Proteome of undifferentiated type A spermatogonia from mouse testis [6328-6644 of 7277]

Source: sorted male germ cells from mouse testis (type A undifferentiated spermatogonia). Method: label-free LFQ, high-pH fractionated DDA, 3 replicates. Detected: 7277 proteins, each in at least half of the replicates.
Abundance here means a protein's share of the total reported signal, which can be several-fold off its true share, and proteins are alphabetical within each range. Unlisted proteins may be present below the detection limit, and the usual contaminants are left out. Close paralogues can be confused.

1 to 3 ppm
ATP-dependent translocase ABCB1 (Abcb1a); ATP-binding cassette sub-family C member 12 (Abcc12); Tyrosine-protein kinase ABL1 (Abl1); tRNA-specific adenosine deaminase 2 (Adat2); Apoptosis-enhancing nuclease (Aen); Advanced glycosylation end product-specific receptor (Ager); Protein argonaute-1 (Ago1); Protein argonaute-3 (Ago3); 5-aminolevulinate synthase, non-specific, mitochondrial (Alas1); CD166 antigen (Alcam); Nucleic acid dioxygenase ALKBH1 (Alkbh1); Aly/REF export factor 2 (Alyref2); Ankyrin repeat and IBR domain-containing protein 1 (Ankib1); Ankyrin repeat domain-containing protein 11 (Ankrd11); Serine/threonine-protein phosphatase 6 regulatory ankyrin repeat subunit C (Ankrd52); AP-3 complex subunit mu-2 (Ap3m2); AP-4 complex subunit sigma-1 (Ap4s1); Amyloid-beta A4 precursor protein-binding family A member 1 (Apba1); DNA-(apurinic or apyrimidinic site) endonuclease 2 (Apex2); Rho GTPase-activating protein 21 (Arhgap21); Rho GTPase-activating protein 25 (Arhgap25); Rho guanine nucleotide exchange factor 5 (Arhgef5); Protein ARK2N (Ark2n); ADP-ribosylation factor-like protein 6-interacting protein 6 (Arl6ip6); Alpha-tubulin N-acetyltransferase 1 (Atat1).
Cyclic AMP-dependent transcription factor ATF-6 beta (Atf6b); ATP synthase mitochondrial F1 complex assembly factor 2 (Atpaf2); Axonemal dynein light chain domain-containing protein 1 (Axdnd1); HMG box transcription factor BBX (Bbx); Protein aurora borealis (Bora); BLOC-1-related complex subunit 6 (Borcs6); Break repair meiotic recombinase recruitment factor 1 (Brme1); BTB/POZ domain-containing protein 10 (Btbd10); Carbonic anhydrase 2 (Ca2); Calmodulin-lysine N-methyltransferase (Camkmt); Adenylyl cyclase-associated protein 2 (Cap2); Caspase recruitment domain-containing protein 19 (Card19); Calsequestrin-2 (Casq2); Cation channel sperm-associated auxiliary subunit zeta (Catsperz); Coiled-coil domain-containing protein 102A (Ccdc102a); Coiled-coil domain-containing protein 172 (Ccdc172); Coiled-coil domain-containing protein 62 (Ccdc62); Coiled-coil domain-containing protein 66 (Ccdc66); CD276 antigen (Cd276); Cyclin-dependent kinase 19 (Cdk19); Centromere protein K (Cenpk); Centrosomal protein of 112 kDa (Cep112); Choline/ethanolaminephosphotransferase 1 (Cept1); Chromosome transmission fidelity protein 8 homolog (Chtf8); Calcium and integrin-binding protein 1 (Cib1).
2',3'-cyclic-nucleotide 3'-phosphodiesterase (Cnp); Collagen alpha-1(XVIII) chain (Col18a1); Collagen alpha-2(I) chain (Col1a2); Coronin-2A (Coro2a); Cytochrome c oxidase assembly protein COX11, mitochondrial (Cox11); Protein disulfide isomerase Creld1 (Creld1); D-ribitol-5-phosphate cytidylyltransferase (Crppa); CREB-regulated transcription coactivator 3 (Crtc3); Chondroitin sulfate proteoglycan 4 (Cspg4); Cystatin-13 (Cst13); Cytochrome b5 reductase 4 (Cyb5r4); Sterol 26-hydroxylase, mitochondrial (Cyp27a1); Vitamin D 25-hydroxylase (Cyp2r1); Cytohesin-1 (Cyth1); Cytohesin-3 (Cyth3); DALR anticodon-binding domain-containing protein 3 (Dalrd3); Death-associated protein kinase 3 (Dapk3); DEP domain-containing protein 7 (Depdc7); Desumoylating isopeptidase 1 (Desi1); D-glutamate cyclase, mitochondrial (Dglucy); Trans-1,2-dihydrobenzene-1,2-diol dehydrogenase (Dhdh); Protein diaphanous homolog 2 (Diaph2); Disks large homolog 4 (Dlg4); DnaJ homolog subfamily B member 9 (Dnajb9); DnaJ homolog subfamily C member 15 (Dnajc15).
DnaJ homolog subfamily C member 18 (Dnajc18); Dynamin-1 (Dnm1); DNA (cytosine-5)-methyltransferase 3B (Dnmt3b); DNA (cytosine-5)-methyltransferase 3-like (Dnmt3l); Dual specificity protein phosphatase 14 (Dusp14); Dual specificity protein phosphatase 23 (Dusp23); Uncharacterized protein C16orf96 homolog (E9QMW4); E2F-associated phosphoprotein (Eapp); Receptor-binding cancer antigen expressed on SiSo cells (Ebag9); Transcription factor COE3 (Ebf3); EEF1A lysine methyltransferase 4 (Eef1akmt4); Dynein regulatory complex protein 8 (Efcab2); EF-hand calcium-binding domain-containing protein 7 (Efcab7); Ephrin-B1 (Efnb1); Early growth response protein 1 (Egr1); ER membrane protein complex subunit 6 (Emc6); Endonuclease domain-containing 1 protein (Endod1); Protein EOLA1 (Eola1); Ephrin type-B receptor 4 (Ephb4); Erbin (Erbin); Espin (Espn); Protein EURL homolog (Eurl); Exonuclease 1 (Exo1); Protein FAM135A (Fam135a); Protein FAM222B (Fam222b).
Protein FAM234B (Fam234b); Protein FAM3B (Fam3b); FERM, ARHGEF and pleckstrin domain-containing protein 1 (Farp1); Fibrillin-1 (Fbn1); Probable fibrosin-1 (Fbrs); F-box only protein 2 (Fbxo2); rRNA-processing protein FCF1 homolog (Fcf1); F-BAR and double SH3 domains protein 1 (Fchsd1); Fmr1 neighbor protein (Fmr1nb); Fibronectin type III domain-containing protein 3B (Fndc3b); Forkhead box protein K2 (Foxk2); Forkhead box protein M1 (Foxm1); Forkhead box protein O3 (Foxo3); Fizzy-related protein homolog (Fzr1); G2/M phase-specific E3 ubiquitin-protein ligase (G2e3); GTPase-activating Rap/Ran-GAP domain-like protein 3 (Garnl3); Glycerol kinase 5 (Gk5); Beta-galactosidase (Glb1); N-acetylglucosamine-1-phosphotransferase subunit gamma (Gnptg); GPALPP motifs-containing protein 1 (Gpalpp1); G patch domain-containing protein 2 (Gpatch2); GPN-loop GTPase 2 (Gpn2); Golgi pH regulator (Gpr89); Alanine aminotransferase 2 (Gpt2); G protein-coupled receptor kinase 5 (Grk5).
GTP-binding protein 2 (Gtpbp2); GTP-binding protein 8 (Gtpbp8); Glucoside xylosyltransferase 1 (Gxylt1); Serine/threonine-protein kinase haspin (Haspin); HIG1 domain family member 2A (Higd2a); Checkpoint protein HUS1 (Hus1); Hydroxylysine kinase (Hykk); Centriolar and ciliogenesis-associated protein HYLS1 (Hyls1); Alpha-L-iduronidase (Idua); Insulin-like growth factor-binding protein 2 (Igfbp2); Interactor of HORMAD1 protein 1 (Iho1); Mitochondrial inner membrane protease subunit 2 (Immp2l); Inhibin beta A chain (Inhba); IQ domain-containing protein E (Iqce); Integrin alpha-3 (Itga3); Integrin alpha-7 (Itga7); BTB/POZ domain-containing protein KCTD3 (Kctd3); BTB/POZ domain-containing protein KCTD6 (Kctd6); BTB/POZ domain-containing protein KCTD9 (Kctd9); 3-ketodihydrosphingosine reductase (Kdsr); Acrosomal protein KIAA1210 (Kiaa1210); Kinesin-like protein KIF21B (Kif21b); Kinesin-like protein KIF24 (Kif24); Histone-lysine N-methyltransferase KMT5C (Kmt5c); Laminin subunit beta-2 (Lamb2).
LIM domain-containing protein 1 (Limd1); Leucine-rich repeat and calponin homology domain-containing protein 1 (Lrch1); Low-density lipoprotein receptor-related protein 6 (Lrp6); Leucine-rich repeat-containing protein 28 (Lrrc28); Leucine-rich repeat-containing protein 58 (Lrrc58); LYR motif-containing protein 2 (Lyrm2); MAD2L1-binding protein (Mad2l1bp); Mucosa-associated lymphoid tissue lymphoma translocation protein 1 homolog (Malt1); Microtubule-associated serine/threonine-protein kinase 2 (Mast2); Calcium uniporter protein, mitochondrial (Mcu); Nuclear protein MDM1 (Mdm1); Homeobox protein Meis1 (Meis1/Meis2/Meis3); Histidine protein methyltransferase 1 homolog (Mettl18); N(6)-adenine-specific methyltransferase METTL4 (Mettl4); Microsomal glutathione S-transferase 1 (Mgst1); Calcium uptake protein 1, mitochondrial (Micu1); Calcium uptake protein 2, mitochondrial (Micu2); Mesoderm induction early response protein 2 (Mier2); MIF4G domain-containing protein (Mif4gd); Protein AF-9 (Mllt3); MLX-interacting protein (Mlxip); Malonyl-CoA decarboxylase, mitochondrial (Mlycd); MORN repeat-containing protein 5 (Morn5); Motile sperm domain-containing protein 2 (Mospd2); Melanoregulin (Mreg).
MRN complex-interacting protein (Mrnip); Large ribosomal subunit protein mL54 (Mrpl54); Myocardin-related transcription factor A (Mrtfa); MutS protein homolog 5 (Msh5); Transcription termination factor 3, mitochondrial (Mterf3); Mitochondrial fission regulator 1 (Mtfr1); Translation initiation factor IF-3, mitochondrial (Mtif3); Microtubule-associated tumor suppressor 1 homolog (Mtus1); Myeloid-derived growth factor (Mydgf); Unconventional myosin-XIX (Myo19); SOSS complex subunit B2 (Nabp1); N-acetylglucosamine-1-phosphodiester alpha-N-acetylglucosaminidase (Nagpa); Next to BRCA1 gene 1 protein (Nbr1); Nuclear receptor coactivator 1 (Ncoa1); Bifunctional heparan sulfate N-deacetylase/N-sulfotransferase 2 (Ndst2); Nectin-3 (Nectin3); Nuclear factor of activated T-cells 5 (Nfat5); Nuclear factor NF-kappa-B p105 subunit (Nfkb1); NF-kappa-B inhibitor beta (Nfkbib); NACHT, LRR and PYD domains-containing protein 4A (Nlrp4a); GATOR1 complex protein NPRL2 (Nprl2); Nuclear receptor subfamily 2 group C member 2 (Nr2c2); 5'-nucleotidase domain-containing protein 3 (Nt5dc3); Outer dense fiber protein 2 (Odf2); Protein Mis18-beta (Oip5).
ORM1-like protein 1 (Ormdl1); Prolyl 3-hydroxylase 3 (P3h3); P2R1A-PPP2R2A-interacting phosphatase regulator 1 (Pabir1); Protein kinase C and casein kinase II substrate protein 3 (Pacsin3); Protein-arginine deiminase type-4 (Padi4); Platelet-activating factor acetylhydrolase 2, cytoplasmic (Pafah2); Paralemmin-3 (Palm3); Pantothenate kinase 3 (Pank3); Pecanex-like protein 4 (Pcnx4); Programmed cell death protein 2-like (Pdcd2l); 6-phosphofructo-2-kinase/fructose-2,6-bisphosphatase 1 (Pfkfb1); 6-phosphofructo-2-kinase/fructose-2,6-bisphosphatase 4 (Pfkfb4); Phosphorylase b kinase regulatory subunit alpha, skeletal muscle isoform (Phka1); PH domain leucine-rich repeat-containing protein phosphatase 2 (Phlpp2); Phosphoethanolamine/phosphocholine phosphatase (Phospho1); E3 SUMO-protein ligase PIAS1 (Pias1); 85/88 kDa calcium-independent phospholipase A2 (Pla2g6); Phospholipase B1, membrane-associated (Plb1); Pleckstrin (Plek); DNA polymerase kappa (Polk); Serine/threonine-protein phosphatase 6 regulatory subunit 2 (Ppp6r2); Protease-associated domain-containing protein 1 (Pradc1); Serine/threonine-protein kinase D1 (Prkd1); Proline dehydrogenase 1, mitochondrial (Prodh); Paired mesoderm homeobox protein 2 (Prrx2/Prrx1).
PH and SEC7 domain-containing protein 3 (Psd3); Pentatricopeptide repeat-containing protein 2, mitochondrial (Ptcd2); Receptor-type tyrosine-protein phosphatase S (Ptprs); Probable peptidyl-tRNA hydrolase (Ptrh1); Uncharacterized protein C8orf76 homolog (Q9D2X8); Cell cycle checkpoint control protein RAD9B (Rad9b); Retinoic acid-induced protein 1 (Rai1); All-trans-retinol 13,14-reductase (Retsat); Regulator of G-protein signaling 12 (Rgs12); Rhomboid domain-containing protein 2 (Rhbdd2); E3 ubiquitin-protein ligase RNF167 (Rnf167); E3 ubiquitin-protein ligase RNF26 (Rnf26); RPA-interacting protein (Rpain); Large ribosomal subunit protein eL39 (Rpl39); Ribonuclease P protein subunit p25 (Rpp25); Ras-responsive element-binding protein 1 (Rreb1); Retinoic acid receptor RXR-alpha (Rxra); Histone deacetylase complex subunit SAP25 (Sap25); Sodium channel and clathrin linker 1 (Sclt1); Succinate dehydrogenase assembly factor 4, mitochondrial (Sdhaf4); Vesicle-trafficking protein SEC22a (Sec22a); Neuronal-specific septin-3 (Septin3); Serine hydrolase-like protein (Serhl); Histone-lysine N-methyltransferase SETD1B (Setd1b); Sphingosine-1-phosphate phosphatase 1 (Sgpp1).
SH3 domain-binding protein 2 (Sh3bp2); SH2 domain-containing adapter protein B (Shb); Protein shortage in chiasmata 1 ortholog (Shoc1); E3 ubiquitin-protein ligase SIAH1B (Siah1b/Siah1a); Mitochondrial nicotinamide adenine dinucleotide transporter SLC25A51 (Slc25a51); Zinc transporter 6 (Slc30a6); UDP-galactose translocator (Slc35a2); Zinc transporter ZIP6 (Slc39a6); Choline transporter-like protein 1 (Slc44a1); Schlafen family member 9 (Slfn9); Guanine nucleotide exchange protein SMCR8 (Smcr8); Sphingomyelin phosphodiesterase (Smpd1); snRNA-activating protein complex subunit 3 (Snapc3); Sorting nexin-29 (Snx29); Spermatogenesis-associated protein 17 (Spata17); Speedy protein A (Spdya); CMP-N-acetylneuraminate-beta-galactosamide-alpha-2,3-sialyltransferase 4 (St3gal4); Signal transducer and activator of transcription 4 (Stat4); Formylglycine-generating enzyme (Sumf1); Transcriptional protein SWT1 (Swt1); Antigen peptide transporter 2 (Tap2); Protein broad-minded (Tbc1d32); TBC1 domain family member 7 (Tbc1d7); TBCC domain-containing protein 1 (Tbccd1); TBC domain-containing protein kinase-like protein (Tbck).
Testis development-related protein (Tdrp); Telomere repeats-binding bouquet formation protein 2 (Terb2); Testis-expressed protein 15 (Tex15); Thrombospondin-3 (Thbs3); Cytotoxic granule associated RNA binding protein TIA1 (Tia1); Transmembrane 7 superfamily member 3 (Tm7sf3); Transmembrane and coiled-coil domain protein 3 (Tmcc3); Complex I assembly factor TMEM126B, mitochondrial (Tmem126b); Transmembrane protein 128 (Tmem128); Transmembrane protein 254 (Tmem254); Transmembrane protein 39B (Tmem39b); Transmembrane protein 70, mitochondrial (Tmem70); Torsin-2A (Tor2a); Torsin-3A (Tor3a); Protein-tyrosine sulfotransferase 2 (Tpst2); E3 ubiquitin-protein ligase TRAF7 (Traf7); Probable tRNA (uracil-O(2)-)-methyltransferase (Trmt44); tRNA selenocysteine 1-associated protein 1 (Trnau1ap); Tetraspanin-9 (Tspan9); Testis-specific Y-encoded-like protein 1 (Tspyl1); Tetratricopeptide repeat protein 39B (Ttc39b); Polyglutamylase complex subunit TTLL1 (Ttll1); Tubulin polyglutamylase TTLL5 (Ttll5); Tubulin epsilon chain (Tube1); Gamma-tubulin complex component 5 (Tubgcp5).
Ubiquitin-associated and SH3 domain-containing protein B (Ubash3b); UBX domain-containing protein 11 (Ubxn11); Ufm1-specific protease 1 (Ufsp1); Villin-like protein (Vill); NEDD4-like E3 ubiquitin-protein ligase WWP1 (Wwp1); Zinc finger and BTB domain-containing protein 14 (Zbtb14); Zinc finger CCHC domain-containing protein 2 (Zcchc2); DBF4-type zinc finger-containing protein 2 homolog (Zdbf2); Palmitoyltransferase ZDHHC17 (Zdhhc17); AN1-type zinc finger protein 2B (Zfand2b); Zinc finger protein-like 1 (Zfpl1); Zinc fingers and homeoboxes protein 1 (Zhx1); Zinc finger MYND domain-containing protein 19 (Zmynd19); Zinc finger protein 385A (Znf385a); Zinc finger protein 618 (Znf618); Zinc finger protein 654 (Znf654); ZZ-type zinc finger-containing protein 3 (Zzz3).